== Cryptococcus neoformans CNAG_02818, Aminomethyltransferase [T2BLV7] ==

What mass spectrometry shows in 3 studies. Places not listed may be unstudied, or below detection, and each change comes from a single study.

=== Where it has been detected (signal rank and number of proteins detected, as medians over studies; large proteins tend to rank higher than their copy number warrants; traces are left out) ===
- cultured cells | #1100 of 2700 (3 studies, 770 to 1200)

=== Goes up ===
- DMEM at 37°C and 5% CO2 vs YPD at 30°C, wild type — Cryptococcus neoformans KN99 cells — 2.2-fold (n=4)

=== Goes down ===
- hypervirulent isolate UgCl422 vs reference strain KN99α — Cryptococcus neoformans serotype A strains cultured in YPD broth — 2.1-fold (n=4)